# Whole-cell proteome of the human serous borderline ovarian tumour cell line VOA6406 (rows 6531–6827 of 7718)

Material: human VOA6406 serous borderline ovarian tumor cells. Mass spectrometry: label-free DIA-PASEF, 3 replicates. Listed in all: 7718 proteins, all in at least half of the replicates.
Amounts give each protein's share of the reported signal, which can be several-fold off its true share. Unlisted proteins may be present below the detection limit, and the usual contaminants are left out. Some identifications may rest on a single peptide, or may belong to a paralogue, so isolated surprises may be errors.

AKT3 (RAC-gamma serine/threonine-protein kinase): 9 ppm; RIN2 (Ras and Rab interactor 2): 9 ppm; TAF1C (TATA box-binding protein-associated factor RNA polymerase I subunit C): 9 ppm; EPB41L5 (Band 4.1-like protein 5): 9 ppm; CASP10 (Caspase-10): 9 ppm; COMMD3 (COMM domain-containing protein 3): 9 ppm; PTPN9 (Tyrosine-protein phosphatase non-receptor type 9): 9 ppm; A2ML1 (Alpha-2-macroglobulin-like protein 1): 8.9 ppm, detected in 2 of 3; FBXL16 (F-box/LRR-repeat protein 16): 8.9 ppm; PLAAT3 (Phospholipase A and acyltransferase 3): 8.9 ppm; RSAD1 (Radical S-adenosyl methionine domain-containing protein 1, mitochondrial): 8.9 ppm; GLMP (Glycosylated lysosomal membrane protein): 8.9 ppm; TBC1D12 (TBC1 domain family member 12): 8.9 ppm; CDC42BPA (Serine/threonine-protein kinase MRCK alpha): 8.9 ppm; NQO2 (Ribosyldihydronicotinamide dehydrogenase [quinone]): 8.9 ppm; PLTP (Phospholipid transfer protein): 8.9 ppm; TMEM164 (Transmembrane protein 164): 8.9 ppm; SC5D (Lathosterol oxidase): 8.9 ppm; WDR27 (WD repeat-containing protein 27): 8.9 ppm; TOP3A (DNA topoisomerase 3-alpha): 8.9 ppm; BAG4 (BAG family molecular chaperone regulator 4): 8.9 ppm; IFT20 (Intraflagellar transport protein 20 homolog): 8.9 ppm; PJA2 (E3 ubiquitin-protein ligase Praja-2): 8.9 ppm; UBE2D1/UBE2D4 (Ubiquitin-conjugating enzyme E2 D1): 8.9 ppm; DYNC2LI1 (Cytoplasmic dynein 2 light intermediate chain 1): 8.9 ppm; PICK1 (PRKCA-binding protein): 8.8 ppm; CUL7 (Cullin-7): 8.8 ppm; PUSL1 (tRNA pseudouridine synthase-like 1): 8.8 ppm.
SYDE1 (Rho GTPase-activating protein SYDE1): 8.8 ppm; NDUFAF6 (NADH dehydrogenase (ubiquinone) complex I, assembly factor 6): 8.8 ppm; RIMOC1 (RAB7A-interacting MON1-CCZ1 complex subunit 1): 8.8 ppm; PLEKHG2 (Pleckstrin homology domain-containing family G member 2): 8.8 ppm; CCDC71L (Coiled-coil domain-containing protein 71L): 8.8 ppm; LTBP3 (Latent-transforming growth factor beta-binding protein 3): 8.8 ppm; HGFAC (Hepatocyte growth factor activator serine protease): 8.8 ppm; TPCN1 (Two pore channel protein 1): 8.8 ppm; TRMU (Mitochondrial tRNA-specific 2-thiouridylase 1): 8.8 ppm; PKIG (cAMP-dependent protein kinase inhibitor gamma): 8.8 ppm; ABHD13 (Protein ABHD13): 8.8 ppm; KPTN (KICSTOR complex protein kaptin): 8.8 ppm; GEMIN8 (Gem-associated protein 8): 8.8 ppm; PIGG (GPI ethanolamine phosphate transferase 2, catalytic subunit): 8.8 ppm; CENPS (Centromere protein S): 8.8 ppm; WDR19 (WD repeat-containing protein 19): 8.8 ppm; C1orf159 (Uncharacterized protein C1orf159): 8.8 ppm, detected in 2 of 3; ECM1 (Extracellular matrix protein 1): 8.7 ppm, detected in 2 of 3; CAPN15 (Calpain-15): 8.7 ppm; DCUN1D3 (DCN1-like protein 3): 8.7 ppm; RGS3 (Regulator of G-protein signaling 3): 8.7 ppm; MFSD6 (Major facilitator superfamily domain-containing protein 6): 8.7 ppm; RAB11FIP2 (Rab11 family-interacting protein 2): 8.7 ppm; PTRH2 (Peptidyl-tRNA hydrolase 2, mitochondrial): 8.7 ppm; RHOB (Rho-related GTP-binding protein RhoB): 8.7 ppm; NEDD9 (Enhancer of filamentation 1): 8.7 ppm; ESPL1 (Separin): 8.6 ppm; SNX19 (Sorting nexin-19): 8.6 ppm.
FANCL (E3 ubiquitin-protein ligase FANCL): 8.6 ppm; PTPN13 (Tyrosine-protein phosphatase non-receptor type 13): 8.6 ppm; STAT5A (Signal transducer and activator of transcription 5A): 8.6 ppm; C19orf47 (Uncharacterized protein C19orf47): 8.6 ppm; SMYD5 (Protein-lysine N-trimethyltransferase SMYD5): 8.6 ppm; TTC21B (Tetratricopeptide repeat protein 21B): 8.6 ppm; MMAA (Methylmalonic aciduria type A protein, mitochondrial): 8.6 ppm; TRANK1 (TPR and ankyrin repeat-containing protein 1): 8.6 ppm; IQCJ-SCHIP1/SCHIP1 (IQCJ-SCHIP1 readthrough transcript protein): 8.6 ppm; KHNYN (Protein KHNYN): 8.6 ppm; ABHD5 (1-acylglycerol-3-phosphate O-acyltransferase ABHD5): 8.6 ppm; CMTR2 (Cap-specific mRNA (nucleoside-2'-O-)-methyltransferase 2): 8.6 ppm; MSL2 (E3 ubiquitin-protein ligase MSL2): 8.6 ppm; PHF21A (PHD finger protein 21A): 8.6 ppm; RAD54B (DNA repair and recombination protein RAD54B): 8.6 ppm; FANCG (Fanconi anemia group G protein): 8.6 ppm; BET1L (BET1-like protein): 8.5 ppm; MAP4K2 (Mitogen-activated protein kinase kinase kinase kinase 2): 8.5 ppm; SQLE (Squalene monooxygenase): 8.5 ppm; PEAK1 (Inactive tyrosine-protein kinase PEAK1): 8.5 ppm; FIRRM (FIGNL1-interacting regulator of recombination and mitosis): 8.5 ppm; CCM2 (Cerebral cavernous malformations 2 protein): 8.5 ppm; KIAA0319L (Dyslexia-associated protein KIAA0319-like protein): 8.5 ppm; BRPF1 (Peregrin): 8.5 ppm; PTDSS1 (Phosphatidylserine synthase 1): 8.5 ppm, detected in 2 of 3; GMEB1 (Glucocorticoid modulatory element-binding protein 1): 8.5 ppm; SERINC3 (Serine incorporator 3): 8.5 ppm; C1GALT1C1 (C1GALT1-specific chaperone 1): 8.5 ppm.
ZNF362 (Zinc finger protein 362): 8.5 ppm; NMNAT3 (Nicotinamide/nicotinic acid mononucleotide adenylyltransferase 3): 8.5 ppm; RSPRY1 (RING finger and SPRY domain-containing protein 1): 8.5 ppm; EIF2AK3 (Eukaryotic translation initiation factor 2-alpha kinase 3): 8.5 ppm; ITPKC (Inositol-trisphosphate 3-kinase C): 8.4 ppm; ALS2CL (ALS2 C-terminal-like protein): 8.4 ppm; C17orf49 (Isoform of Q8IXM2, Chromosome 17 open reading frame 49): 8.4 ppm; SORT1 (Sortilin): 8.4 ppm; EIF4EBP2 (Eukaryotic translation initiation factor 4E-binding protein 2): 8.4 ppm; ADAM15 (Disintegrin and metalloproteinase domain-containing protein 15): 8.4 ppm; TCP11L1 (T-complex protein 11-like protein 1): 8.4 ppm; NBEAL1 (Neurobeachin-like protein 1): 8.4 ppm; SMG5 (Nonsense-mediated mRNA decay factor SMG5): 8.4 ppm; CISD1 (CDGSH iron-sulfur domain-containing protein 1): 8.4 ppm; CTU2 (Cytoplasmic tRNA 2-thiolation protein 2): 8.4 ppm; APEX2 (DNA-(apurinic or apyrimidinic site) endonuclease 2): 8.4 ppm; ARHGAP45 (Rho GTPase-activating protein 45): 8.4 ppm; PXDC1 (PX domain-containing protein 1): 8.4 ppm; DEF6 (Differentially expressed in FDCP 6 homolog): 8.4 ppm; NFATC3 (Nuclear factor of activated T-cells, cytoplasmic 3): 8.4 ppm; KIF1C (Kinesin-like protein KIF1C): 8.3 ppm; TFAP4 (Transcription factor AP-4): 8.3 ppm; MPLKIP (M-phase-specific PLK1-interacting protein): 8.3 ppm; CDC45 (Cell division control protein 45 homolog): 8.3 ppm; APPBP2 (Amyloid protein-binding protein 2): 8.3 ppm; NMT2 (Glycylpeptide N-tetradecanoyltransferase 2): 8.3 ppm; LRRC41 (Leucine-rich repeat-containing protein 41): 8.3 ppm; PPP3CC (Serine/threonine-protein phosphatase 2B catalytic subunit gamma isoform): 8.3 ppm.
RAB17 (Ras-related protein Rab-17): 8.3 ppm; PNMA1 (Paraneoplastic antigen Ma1): 8.3 ppm; WDR24 (GATOR2 complex protein WDR24): 8.3 ppm; DHTKD1 (2-oxoadipate dehydrogenase complex component E1): 8.3 ppm; SP2 (Transcription factor Sp2): 8.3 ppm; GNA12 (Guanine nucleotide-binding protein subunit alpha-12): 8.3 ppm; NARF (Nuclear prelamin A recognition factor): 8.3 ppm; KANSL1 (KAT8 regulatory NSL complex subunit 1): 8.3 ppm; RBM23 (Probable RNA-binding protein 23): 8.3 ppm, detected in 2 of 3; CCDC14 (Coiled-coil domain-containing protein 14): 8.3 ppm; ZFYVE1 (Zinc finger FYVE domain-containing protein 1): 8.3 ppm; TFPT (TCF3 fusion partner): 8.2 ppm; NSMAF (Protein FAN): 8.2 ppm; DCAF6 (DDB1- and CUL4-associated factor 6): 8.2 ppm; FAM3A (Protein FAM3A): 8.2 ppm; HGSNAT (Heparan-alpha-glucosaminide N-acetyltransferase): 8.2 ppm; INO80B (INO80 complex subunit B): 8.2 ppm; MYORG (Myogenesis-regulating glycosidase): 8.2 ppm; HECTD4 (Probable E3 ubiquitin-protein ligase HECTD4): 8.2 ppm; KITLG (Kit ligand): 8.2 ppm; NSD3 (Histone-lysine N-methyltransferase NSD3): 8.2 ppm; FANCA (Fanconi anemia group A protein): 8.2 ppm; BNIP3L (BCL2/adenovirus E1B 19 kDa protein-interacting protein 3-like): 8.2 ppm; BRMS1L (Breast cancer metastasis-suppressor 1-like protein): 8.2 ppm; TBP/TBPL2 (TATA-box-binding protein): 8.2 ppm; LGMN (Legumain): 8.2 ppm; SYNM (Synemin): 8.2 ppm; EPG5 (Ectopic P granules protein 5 homolog): 8.2 ppm.
ZFYVE26 (Zinc finger FYVE domain-containing protein 26): 8.2 ppm; ANKRD33B (Ankyrin repeat domain-containing protein 33B): 8.2 ppm; IFT122 (Intraflagellar transport protein 122 homolog): 8.1 ppm; CHSY1 (Chondroitin sulfate synthase 1): 8.1 ppm; IL17RA (Interleukin-17 receptor A): 8.1 ppm; KDM4A (Lysine-specific demethylase 4A): 8.1 ppm, detected in 2 of 3; MEX3D (RNA-binding protein MEX3D): 8.1 ppm; EFCAB2 (Dynein regulatory complex protein 8): 8.1 ppm; TRMT10A (tRNA methyltransferase 10 homolog A): 8.1 ppm; SLC25A17 (Peroxisomal membrane protein PMP34): 8.1 ppm; REX1BD (Required for excision 1-B domain-containing protein): 8.1 ppm; RNFT2 (E3 ubiquitin-protein ligase RNFT2): 8.1 ppm; IKBKE (Inhibitor of nuclear factor kappa-B kinase subunit epsilon): 8.1 ppm; PGPEP1 (Pyroglutamyl-peptidase 1): 8 ppm; SUPT20H (Transcription factor SPT20 homolog): 8 ppm; MX1 (Interferon-induced GTP-binding protein Mx1): 8 ppm; ELFN2 (Protein phosphatase 1 regulatory subunit 29): 8 ppm; MKNK1 (MAP kinase-interacting serine/threonine-protein kinase 1): 8 ppm; YBEY (Endoribonuclease YbeY): 8 ppm; TLR3 (Toll-like receptor 3): 8 ppm; TMEM256 (Transmembrane protein 256): 8 ppm; ZNF24 (Zinc finger protein 24): 8 ppm; HOXA3 (Homeobox protein Hox-A3): 7.9 ppm; PRKAB2 (5'-AMP-activated protein kinase subunit beta-2): 7.9 ppm; RNASEL (2-5A-dependent ribonuclease): 7.9 ppm; MRTFA (Myocardin-related transcription factor A): 7.9 ppm; SENP5 (Sentrin-specific protease 5): 7.9 ppm; TBC1D8B (TBC1 domain family member 8B): 7.9 ppm.
PTPRN2 (Receptor-type tyrosine-protein phosphatase N2): 7.9 ppm, detected in 2 of 3; SKA2 (Spindle and kinetochore-associated protein 2): 7.9 ppm; TAF2 (Transcription initiation factor TFIID subunit 2): 7.9 ppm; N4BP1 (NEDD4-binding protein 1): 7.9 ppm; ANKRD27 (Ankyrin repeat domain-containing protein 27): 7.9 ppm; C6orf120 (UPF0669 protein C6orf120): 7.9 ppm; VPS26C (Vacuolar protein sorting-associated protein 26C): 7.9 ppm; SEC14L1 (SEC14-like protein 1): 7.9 ppm; ANKS6 (Ankyrin repeat and SAM domain-containing protein 6): 7.9 ppm; GGNBP2 (Gametogenetin-binding protein 2): 7.9 ppm; DTNA (Dystrobrevin alpha): 7.9 ppm; UMAD1 (UBAP1-MVB12-associated (UMA)-domain containing protein 1): 7.9 ppm; CDAN1 (Codanin-1): 7.9 ppm; ERCC5 (DNA excision repair protein ERCC-5): 7.9 ppm; ELAC1 (Zinc phosphodiesterase ELAC protein 1): 7.9 ppm; CLSTN1 (Calsyntenin-1): 7.9 ppm; GTF2H1 (General transcription factor IIH subunit 1): 7.8 ppm; EVI5L (EVI5-like protein): 7.8 ppm; EPHB3 (Ephrin type-B receptor 3): 7.8 ppm; TRPM4 (Transient receptor potential cation channel subfamily M member 4): 7.8 ppm; OGFOD2 (2-oxoglutarate and iron-dependent oxygenase domain-containing protein 2): 7.8 ppm, detected in 2 of 3; CTSF (Cathepsin F): 7.8 ppm; DOP1B (Protein DOP1B): 7.8 ppm; HIGD1A (HIG1 domain family member 1A, mitochondrial): 7.8 ppm; USP16 (Ubiquitin carboxyl-terminal hydrolase 16): 7.8 ppm; SCAI (Protein SCAI): 7.8 ppm; PEDS1 (Plasmanylethanolamine desaturase 1): 7.8 ppm; METTL17 (Ribosome assembly protein METTL17, mitochondrial): 7.8 ppm.
LPIN3 (Phosphatidate phosphatase LPIN3): 7.8 ppm; TDG (G/T mismatch-specific thymine DNA glycosylase): 7.8 ppm; ZDHHC6 (Palmitoyltransferase ZDHHC6): 7.8 ppm; GNPTG (N-acetylglucosamine-1-phosphotransferase subunit gamma): 7.8 ppm; NAA40 (N-alpha-acetyltransferase 40): 7.8 ppm; CASP1 (Caspase-1): 7.8 ppm; LIN54 (Protein lin-54 homolog): 7.7 ppm; SLC25A30 (Kidney mitochondrial carrier protein 1): 7.7 ppm; FBXL19 (F-box/LRR-repeat protein 19): 7.7 ppm; THAP4 (Peroxynitrite isomerase THAP4): 7.7 ppm; PITPNM3 (Membrane-associated phosphatidylinositol transfer protein 3): 7.7 ppm, detected in 2 of 3; SDCBP2 (Syntenin-2): 7.7 ppm; GDF15 (Growth/differentiation factor 15): 7.7 ppm; NHLRC3 (NHL repeat-containing protein 3): 7.7 ppm; TSPYL1 (Testis-specific Y-encoded-like protein 1): 7.7 ppm; PRSS21 (Testisin): 7.7 ppm; KLHL5 (Kelch-like protein 5): 7.7 ppm; DGKH (Diacylglycerol kinase eta): 7.7 ppm; ARMCX1 (Armadillo repeat-containing X-linked protein 1): 7.7 ppm; PMS2P11 (Putative postmeiotic segregation increased 2-like protein 11): 7.7 ppm; CD274 (Programmed cell death 1 ligand 1): 7.7 ppm; SOX17 (Transcription factor SOX-17): 7.7 ppm; ARHGAP10 (Rho GTPase-activating protein 10): 7.7 ppm; F2RL1 (Proteinase-activated receptor 2): 7.7 ppm; CTF1 (Cardiotrophin-1): 7.7 ppm; MUL1 (Mitochondrial ubiquitin ligase activator of NFKB 1): 7.6 ppm; CHD7 (Chromodomain-helicase-DNA-binding protein 7): 7.6 ppm; TMCC1 (Transmembrane and coiled-coil domains protein 1): 7.6 ppm.
RCCD1 (RCC1 domain-containing protein 1): 7.6 ppm; HTRA1 (Serine protease HTRA1): 7.6 ppm; KIAA0930 (Uncharacterized protein KIAA0930): 7.6 ppm; GXYLT1 (Glucoside xylosyltransferase 1): 7.6 ppm; PIP5K1C (Phosphatidylinositol 4-phosphate 5-kinase type-1 gamma): 7.6 ppm; MTFR2 (Mitochondrial fission regulator 2): 7.6 ppm; SENP7 (Sentrin-specific protease 7): 7.6 ppm; C14orf119 (Uncharacterized protein C14orf119): 7.6 ppm; AKR1C2 (Aldo-keto reductase family 1 member C2): 7.6 ppm; BICD1 (Protein bicaudal D homolog 1): 7.5 ppm; FXYD5 (FXYD domain-containing ion transport regulator 5): 7.5 ppm; FKBPL (FK506-binding protein-like): 7.5 ppm; PLXND1 (Plexin-D1): 7.5 ppm; C7orf25 (UPF0415 protein C7orf25): 7.5 ppm; PREX2 (Phosphatidylinositol 3,4,5-trisphosphate-dependent Rac exchanger 2 protein): 7.5 ppm; C6orf47 (Uncharacterized protein C6orf47): 7.5 ppm; AUTS2 (Autism susceptibility gene 2 protein): 7.5 ppm; SDCCAG8 (Serologically defined colon cancer antigen 8): 7.5 ppm; CYB561D2 (Transmembrane reductase CYB561D2): 7.5 ppm; CGNL1 (Cingulin-like protein 1): 7.5 ppm; HRH1 (Histamine H1 receptor): 7.5 ppm; LIMK1 (LIM domain kinase 1): 7.5 ppm; WWC2 (Protein WWC2): 7.5 ppm; CNTNAP3B/CNTNAP3 (Contactin-associated protein-like 3B): 7.5 ppm; NEK4 (Serine/threonine-protein kinase Nek4): 7.5 ppm; ZFPL1 (Zinc finger protein-like 1): 7.5 ppm; RHPN1 (Rhophilin-1): 7.5 ppm; AP5B1 (AP-5 complex subunit beta-1): 7.5 ppm.
ZFP90 (Zinc finger protein 90 homolog): 7.5 ppm; FKBP7 (Peptidyl-prolyl cis-trans isomerase FKBP7): 7.4 ppm; PNPLA8 (Calcium-independent phospholipase A2-gamma): 7.4 ppm; APLF (Aprataxin and PNK-like factor): 7.4 ppm; SPNS2 (Sphingosine-1-phosphate transporter SPNS2): 7.4 ppm; HMCES (Abasic site processing protein HMCES): 7.4 ppm; SGCE (Epsilon-sarcoglycan): 7.4 ppm; CARD8 (Caspase recruitment domain-containing protein 8): 7.4 ppm; FSAF1 (40S small subunit processome assembly factor 1): 7.4 ppm; TRIAP1 (TP53-regulated inhibitor of apoptosis 1): 7.4 ppm; IRAK2 (Interleukin-1 receptor-associated kinase-like 2): 7.4 ppm; ORC6 (Origin recognition complex subunit 6): 7.4 ppm; NFAT5 (Nuclear factor of activated T-cells 5): 7.4 ppm; TTC12 (Tetratricopeptide repeat protein 12): 7.4 ppm; B4GALT7 (Beta-1,4-galactosyltransferase 7): 7.4 ppm; RBL1 (Retinoblastoma-like protein 1): 7.4 ppm; CCDC88A (Girdin): 7.4 ppm; GNB1L (Guanine nucleotide-binding protein subunit beta-like protein 1): 7.4 ppm; FAM118A (Protein FAM118A): 7.4 ppm; B3GALT6 (Beta-1,3-galactosyltransferase 6): 7.3 ppm; POLR1H (DNA-directed RNA polymerase I subunit RPA12): 7.3 ppm; SUSD6 (Sushi domain-containing protein 6): 7.3 ppm; INO80C (INO80 complex subunit C): 7.3 ppm; TMEM40 (Transmembrane protein 40): 7.3 ppm; HEATR6 (HEAT repeat-containing protein 6): 7.3 ppm; YY1AP1 (YY1-associated protein 1): 7.3 ppm; DEPDC1B (DEP domain-containing protein 1B): 7.3 ppm; CYP27A1 (Sterol 26-hydroxylase, mitochondrial): 7.3 ppm.
PLEKHG4 (Puratrophin-1): 7.3 ppm; KLHL20 (Kelch-like protein 20): 7.3 ppm; FRA10AC1 (Protein FRA10AC1): 7.3 ppm; WLS (Protein wntless homolog): 7.3 ppm; WDR73 (Integrator complex assembly factor WDR73): 7.3 ppm; MYO10 (Unconventional myosin-X): 7.3 ppm; PBX2 (Pre-B-cell leukemia transcription factor 2): 7.3 ppm, detected in 2 of 3; SPPL2A (Signal peptide peptidase-like 2A): 7.3 ppm; ENKD1 (Enkurin domain-containing protein 1): 7.3 ppm, detected in 2 of 3; FRK (Tyrosine-protein kinase FRK): 7.3 ppm, detected in 2 of 3; MRNIP (MRN complex-interacting protein): 7.2 ppm; BRF1 (Transcription factor IIIB 90 kDa subunit): 7.2 ppm; RGP1 (RAB6A-GEF complex partner protein 2): 7.2 ppm; LARP1B (La-related protein 1B): 7.2 ppm; ATF6B (Cyclic AMP-dependent transcription factor ATF-6 beta): 7.2 ppm; ZNF654 (Zinc finger protein 654): 7.2 ppm; TMC4 (Voltage-gated chloride channel TMC4): 7.2 ppm.